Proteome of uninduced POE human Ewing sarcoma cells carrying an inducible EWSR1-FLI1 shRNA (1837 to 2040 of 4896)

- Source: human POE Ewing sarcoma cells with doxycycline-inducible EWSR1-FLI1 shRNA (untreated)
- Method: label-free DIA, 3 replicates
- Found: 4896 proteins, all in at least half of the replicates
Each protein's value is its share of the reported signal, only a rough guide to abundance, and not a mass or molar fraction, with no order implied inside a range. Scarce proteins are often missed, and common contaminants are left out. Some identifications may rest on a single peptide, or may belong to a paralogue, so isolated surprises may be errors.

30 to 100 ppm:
- AAAS – Aladin
- AACS – Acetoacetyl-CoA synthetase
- AAK1 – AP2-associated protein kinase 1
- AARSD1 – Alanyl-tRNA editing protein Aarsd1
- ABCB11 – Bile salt export pump
- ACOT9 – Acyl-coenzyme A thioesterase 9, mitochondrial
- ADAM15 – Disintegrin and metalloproteinase domain-containing protein 15
- ADD1 – Alpha-adducin
- ADK – Adenosine kinase
- ADPRS – ADP-ribosylhydrolase ARH3
- AHCTF1 – Protein ELYS
- ALG2 – Alpha-1,3/1,6-mannosyltransferase ALG2
- ANK3 – Ankyrin-3
- ANKHD1 – Ankyrin repeat and KH domain-containing protein 1
- ARFGEF2 – Brefeldin A-inhibited guanine nucleotide-exchange protein 2
- ARHGEF12 – Rho guanine nucleotide exchange factor 12
- ARL8B – ADP-ribosylation factor-like protein 8B
- ARMC1 – Armadillo repeat-containing protein 1
- ARRB1 – Beta-arrestin-1
- ATG3 – Ubiquitin-like-conjugating enzyme ATG3
- ATG4B – Cysteine protease ATG4B
- ATP5PD – ATP synthase peripheral stalk subunit d, mitochondrial
- ATP6V0A1 – V-type proton ATPase 116 kDa subunit a 1
- BAZ2A – Bromodomain adjacent to zinc finger domain protein 2A
- BTAF1 – TATA-binding protein-associated factor 172
- BYSL – Bystin
- CARM1 – Histone-arginine methyltransferase CARM1
- CCDC6 – Coiled-coil domain-containing protein 6
- CD81 – CD81 antigen
- CHCHD3 – MICOS complex subunit MIC19
- CHTOP – Chromatin target of PRMT1 protein
- CLTA – Clathrin light chain A
- CNOT3 – CCR4-NOT transcription complex subunit 3
- CNOT7 – CCR4-NOT transcription complex subunit 7
- COIL – Coilin
- COL1A2 – Collagen alpha-2(I) chain
- COPS6 – COP9 signalosome complex subunit 6
- CRTAP – Cartilage-associated protein
- CSTF1 – Cleavage stimulation factor subunit 1
- CTBP2 – C-terminal-binding protein 2
- CTNNB1 – Catenin beta-1
- CTPS2 – CTP synthase 2
- CTR9 – RNA polymerase-associated protein CTR9 homolog
- CYP4F22 – Ultra-long-chain fatty acid omega-hydroxylase
- DAP3 – Small ribosomal subunit protein mS29
- DECR1 – 2,4-dienoyl-CoA reductase [(3E)-enoyl-CoA-producing], mitochondrial
- DERL2 – Derlin-2
- DHCR7 – 7-dehydrocholesterol reductase
- DHX34 – Probable ATP-dependent RNA helicase DHX34
- DOCK8 – Dedicator of cytokinesis protein 8
- DPP8 – Dipeptidyl peptidase 8
- ENAH – Protein enabled homolog
- EP400 – E1A-binding protein p400
- EPS15L1 – Epidermal growth factor receptor substrate 15-like 1
- ERAP1 – Endoplasmic reticulum aminopeptidase 1
- ERGIC3 – Endoplasmic reticulum-Golgi intermediate compartment protein 3
- EXOSC2 – Exosome complex component RRP4
- FAF1 – FAS-associated factor 1
- FAM120A – Constitutive coactivator of PPAR-gamma-like protein 1
- FBLL1 – RNA 2'-O-methyltransferase FBLL1
- FBN2 – Fibrillin-2
- GGA2 – ADP-ribosylation factor-binding protein GGA2
- GMPR2 – GMP reductase 2
- GNA11 – Guanine nucleotide-binding protein subunit alpha-11
- GNE – Bifunctional UDP-N-acetylglucosamine 2-epimerase/N-acetylmannosamine kinase
- GNL2 – Nucleolar GTP-binding protein 2
- GOLGA3 – Golgin subfamily A member 3
- GORASP2 – Golgi reassembly-stacking protein 2
- GRWD1 – Glutamate-rich WD repeat-containing protein 1
- GTF2B – Transcription initiation factor IIB
- GTF2F1 – General transcription factor IIF subunit 1
- GTF2F2 – General transcription factor IIF subunit 2
- GTF3C1 – General transcription factor 3C polypeptide 1
- HSDL2 – Hydroxysteroid dehydrogenase-like protein 2
- INPPL1 – Phosphatidylinositol 3,4,5-trisphosphate 5-phosphatase 2
- IRS2 – Insulin receptor substrate 2
- ITGB6 – Integrin beta-6
- KAT7 – Histone acetyltransferase KAT7
- KIF20A – Kinesin-like protein KIF20A
- LNPK – Endoplasmic reticulum junction formation protein lunapark
- LRPAP1 – Alpha-2-macroglobulin receptor-associated protein
- LRRFIP1 – Leucine-rich repeat flightless-interacting protein 1
- LSM2 – U6 snRNA-associated Sm-like protein LSm2
- LSM7 – U6 snRNA-associated Sm-like protein LSm7
- LZTFL1 – Leucine zipper transcription factor-like protein 1
- MAP1S – Microtubule-associated protein 1S
- MAP2K6 – Dual specificity mitogen-activated protein kinase kinase 6
- MORF4L2 – Mortality factor 4-like protein 2
- MPDU1 – Mannose-P-dolichol utilization defect 1 protein
- MRPL1 – Large ribosomal subunit protein uL1m
- MRPL13 – Large ribosomal subunit protein uL13m
- MRPL14 – Large ribosomal subunit protein uL14m
- MRPL15 – Large ribosomal subunit protein uL15m
- MRPL22 – Large ribosomal subunit protein uL22m
- MRPL23 – Large ribosomal subunit protein uL23m
- MRPL3 – Large ribosomal subunit protein uL3m
- MRPL46 – Large ribosomal subunit protein mL46
- MRPS18A – Large ribosomal subunit protein mL66
- MYOF – Myoferlin
- NCOA5 – Nuclear receptor coactivator 5
- NDUFA13 – NADH dehydrogenase [ubiquinone] 1 alpha subcomplex subunit 13
- NDUFB5 – NADH dehydrogenase [ubiquinone] 1 beta subcomplex subunit 5, mitochondrial
- NDUFV2 – NADH dehydrogenase [ubiquinone] flavoprotein 2, mitochondrial
- NELFCD – Negative elongation factor C/D
- NHP2 – H/ACA ribonucleoprotein complex subunit 2
- NIF3L1 – NIF3-like protein 1
- NIPSNAP2 – Protein NipSnap homolog 2
- NOL6 – Nucleolar protein 6
- NPM3 – Nucleoplasmin-3
- NSA2 – Ribosome biogenesis protein NSA2 homolog
- NT5C2 – Cytosolic purine 5'-nucleotidase
- NUP43 – Nucleoporin Nup43
- NUP58 – Nucleoporin p58/p45
- NXF1 – Nuclear RNA export factor 1
- OAS3 – 2'-5'-oligoadenylate synthase 3
- OAT – Ornithine aminotransferase, mitochondrial
- OSGEP – tRNA N6-adenosine threonylcarbamoyltransferase
- OSTC – Oligosaccharyltransferase complex subunit OSTC
- PACSIN2 – Protein kinase C and casein kinase substrate in neurons protein 2
- PARN – Poly(A)-specific ribonuclease PARN
- PDS5B – Sister chromatid cohesion protein PDS5 homolog B
- PDXDC1 – Pyridoxal-dependent decarboxylase domain-containing protein 1
- PGM2 – Phosphopentomutase
- PI4KA – Phosphatidylinositol 4-kinase alpha
- PLCB3 – 1-phosphatidylinositol 4,5-bisphosphate phosphodiesterase beta-3
- PM20D2 – Xaa-Arg dipeptidase
- POLR2E – DNA-directed RNA polymerases I, II, and III subunit RPABC1
- POLR3C – DNA-directed RNA polymerase III subunit RPC3
- PON2 – Serum paraoxonase/arylesterase 2
- PPID – Peptidyl-prolyl cis-trans isomerase D
- PPP3CA – Protein phosphatase 3 catalytic subunit alpha
- PRKAA1 – 5'-AMP-activated protein kinase catalytic subunit alpha-1
- PRKAR2A – cAMP-dependent protein kinase type II-alpha regulatory subunit
- PRKRA – Interferon-inducible double-stranded RNA-dependent protein kinase activator A
- PRX – Periaxin
- PSAP – Prosaposin
- PSMD9 – 26S proteasome non-ATPase regulatory subunit 9
- PSMF1 – Proteasome inhibitor PI31 subunit
- PTK2 – Focal adhesion kinase 1
- PYCR3 – Pyrroline-5-carboxylate reductase 3
- RAB5A – Ras-related protein Rab-5A
- RAB5B – Ras-related protein Rab-5B
- RABGGTB – Geranylgeranyl transferase type-2 subunit beta
- RAD21 – Double-strand-break repair protein rad21 homolog
- RAE1 – mRNA export factor RAE1
- RAPH1 – Ras-associated and pleckstrin homology domains-containing protein 1
- RASGRP4 – RAS guanyl-releasing protein 4
- RBM17 – Splicing factor 45
- RBM19 – Probable RNA-binding protein 19
- RBMX – RNA-binding motif protein, X chromosome
- RHOA – Transforming protein RhoA
- RPL7L1 – Ribosomal protein uL30-like
- RPRD1B – Regulation of nuclear pre-mRNA domain-containing protein 1B
- RPS26 – Small ribosomal subunit protein eS26
- RPS28 – Small ribosomal subunit protein eS28
- RPS29 – Small ribosomal subunit protein uS14
- SAMHD1 – Deoxynucleoside triphosphate triphosphohydrolase SAMHD1
- SAP18 – Histone deacetylase complex subunit SAP18
- SBDS – Ribosome maturation protein SBDS
- SCAMP2 – Secretory carrier-associated membrane protein 2
- SCFD1 – Sec1 family domain-containing protein 1
- SEPTIN11 – Septin-11
- SF3B6 – Splicing factor 3B subunit 6
- SLC25A13 – Electrogenic aspartate/glutamate antiporter SLC25A13, mitochondrial
- SLFN11 – Schlafen family member 11
- SLIRP – SRA stem-loop-interacting RNA-binding protein, mitochondrial
- SMARCA1 – SWI/SNF-related matrix-associated actin-dependent regulator of chromatin subfamily A member 1
- SMARCE1 – SWI/SNF-related matrix-associated actin-dependent regulator of chromatin subfamily E member 1
- SNRPB2 – U2 small nuclear ribonucleoprotein B''
- SNX3 – Sorting nexin-3
- SPN – Leukosialin
- SRP9 – Signal recognition particle 9 kDa protein
- SRPK1 – SRSF protein kinase 1
- SRSF5 – Serine/arginine-rich splicing factor 5
- SSR3 – Translocon-associated protein subunit gamma
- STAM – Signal transducing adapter molecule 1
- STING1 – Stimulator of interferon genes protein
- STXBP1 – Syntaxin-binding protein 1
- SULT1A1 – Sulfotransferase 1A1
- TBR1 – T-box brain protein 1
- TFIP11 – Tuftelin-interacting protein 11
- THY1 – Thy-1 membrane glycoprotein
- TIAL1 – Nucleolysin TIAR
- TJP2 – Tight junction protein 2
- TM9SF4 – Transmembrane 9 superfamily member 4
- TMEM33 – Transmembrane protein 33
- TMT1A – Thiol S-methyltransferase TMT1A
- TOR1B – Torsin-1B
- TPT1 – Translationally-controlled tumor protein
- TSC2 – Tuberin
- TUBA4A – Tubulin alpha-4A chain
- TUBGCP3 – Gamma-tubulin complex component 3
- TYMS – Thymidylate synthase
- UBE2V2 – Ubiquitin-conjugating enzyme E2 variant 2
- UBE2Z – Ubiquitin-conjugating enzyme E2 Z
- UROD – Uroporphyrinogen decarboxylase
- USP24 – Ubiquitin carboxyl-terminal hydrolase 24
- VPS16 – Vacuolar protein sorting-associated protein 16 homolog
- VPS26A – Vacuolar protein sorting-associated protein 26A
- VPS45 – Vacuolar protein sorting-associated protein 45
- WDR70 – WD repeat-containing protein 70
- YTHDC2 – 3'-5' RNA helicase YTHDC2
- ZC3H11A – Zinc finger CCCH domain-containing protein 11A
- ZNF622 – Cytoplasmic 60S subunit biogenesis factor ZNF622